Title: Tropomyosin alpha-4 chain (TPM4), Sus scrofa

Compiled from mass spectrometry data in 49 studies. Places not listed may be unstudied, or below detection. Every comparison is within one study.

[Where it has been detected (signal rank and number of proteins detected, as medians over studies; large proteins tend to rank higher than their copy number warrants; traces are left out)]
- fermented sausage (Sus scrofa with Lactococcus lactis): rank 13 of 1900 (1 study)
- stomach fundus: rank 28 of 2400 (1 study)
- lung: rank 40 of 4600 (1 study)
- glomerulus: rank 45 of 1400 (1 study)
- lung: rank 85 of 4200 (2 studies, 36 to 130)
- muscle satellite cells: rank 82 of 2700 (1 study)
- skeletal muscle: rank 54 of 780 (1 study)
- endometrium: rank 140 of 5100 (1 study)
- pancreatic ductal organoids: rank 190 of 8300 (1 study)
- airway leukocytes: rank 130 of 2400 (1 study)
- WSL-R cells: rank 52 of 390 (1 study)
- WSL cells: rank 180 of 3300 (2 studies, 120 to 240)
- stomach pylorus: rank 180 of 3000 (1 study)
- longissimus dorsi muscle: rank 250 of 5100 (1 study)
- blood plasma: rank 110 of 1000 (1 study)
- IPEC-J2 cells (Sus scrofa with Salmonella enterica): rank 170 of 2100 (1 study)
- lung upper lobe: rank 210 of 2900 (1 study)
- right atrium: rank 300 of 5200 (1 study)
- lung lower lobe: rank 240 of 3200 (1 study)
- IPEC-J2 cells: rank 200 of 2000 (1 study)
- monocyte-derived macrophages: rank 57 of 170 (1 study)
- monocyte-derived macrophages (Sus scrofa with Suid alphaherpesvirus 1): rank 66 of 200 (1 study)
- kidney: rank 270 of 3300 (1 study)
- granulosa cells: rank 300 of 3700 (2 studies, 83 to 510)
- distal colon: rank 280 of 3200 (1 study)
- left ventricle: rank 360 of 5000 (1 study)
- left atrium: rank 380 of 5200 (1 study)
- proximal colon: rank 310 of 3500 (1 study)
- cecum: rank 320 of 3500 (1 study)
- right ventricle: rank 410 of 5000 (1 study)
- mandibular alveolar bone: rank 120 of 400 (1 study)
- monocyte-derived macrophages (Sus scrofa with African swine fever virus): rank 100 of 270 (1 study)
- maxillary alveolar bone: rank 130 of 430 (1 study)
- breast: rank 300 of 2200 (1 study)
- small intestine submucosa: rank 270 of 1300 (1 study)
- retina: rank 200 of 630 (2 studies, 180 to 220)
- pancreas: rank 670 of 6500 (2 studies, 450 to 890)
- anterior pituitary cells: rank 670 of 6400 (1 study)
- oocytes: rank 350 of 1700 (1 study)
- liver: rank 540 of 3700 (2 studies, 420 to 670)
- liver: rank 350 of 1500 (1 study)
- cerebral cortex: rank 630 of 4600 (1 study)
- heart: rank 450 of 2000 (2 studies, 400 to 500)
- adenohypophysis: rank 520 of 2600 (1 study)
- jejunum: rank 380 of 1300 (1 study)
- ileum: rank 610 of 3300 (1 study)
- jejunum (Sus scrofa domesticus with Porcine epidemic diarrhea virus): rank 390 of 1300 (1 study)
- duodenum: rank 660 of 3500 (1 study)
- peripheral blood mononuclear cells: rank 590 of 2800 (1 study)
- heart left ventricle: rank 570 of 2400 (2 studies, 560 to 580)
- skeletal muscle: rank 540 of 2100 (3 studies, 100 to 600)
- biceps femoris muscle: rank 370 of 910 (1 study)
- skeletal muscle (upper arm): rank 510 of 1600 (1 study)
- skeletal muscle (thigh): rank 540 of 1700 (1 study)
- artery: rank 770 of 2100 (1 study)
- vocal fold: rank 690 of 1600 (1 study)
- jejunum: rank 1100 of 3500 (1 study)
- caudate nucleus: rank 1400 of 5100 (1 study)
- heart: rank 760 of 1400 (1 study)
- triceps brachii muscle: rank 640 of 950 (1 study)
- pituitary gland: rank 3700 of 6400 (1 study)

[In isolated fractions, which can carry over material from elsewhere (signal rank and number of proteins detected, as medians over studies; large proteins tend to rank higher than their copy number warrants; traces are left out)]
- small intestine, extracellular matrix: rank 24 of 700 (1 study)
- small intestine, decellularized extracellular matrix: rank 34 of 320 (1 study)
- stomach, extracellular matrix: rank 57 of 560 (1 study)
- stomach, decellularized extracellular matrix: rank 69 of 310 (1 study)
- kidney, cytosol: rank 160 of 1600 (1 study)
- gastric parietal cells, stimulation-associated vesicles: rank 340 of 2400 (1 study)
- blood plasma, depleted of abundant proteins: rank 270 of 1100 (1 study)
- gastric parietal cells, tubulovesicles: rank 410 of 2400 (1 study)
- liver, cytosol: rank 360 of 1300 (1 study)

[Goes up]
- differentiated vs proliferating, DMD [satellite cells isolated from skeletal muscle of 3-day-old pigs and expanded in culture]: 1.8× (n=4)

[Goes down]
- 6 months vs 0 months old, large-body Lijiang pigs [longissimus dorsi muscle of large-body Lijiang pigs]: 1.6× (n=3)
- 6 months vs 0 months old, small-body Lijiang pigs [longissimus dorsi muscle of small-body Lijiang pigs]: 1.9× (n=3)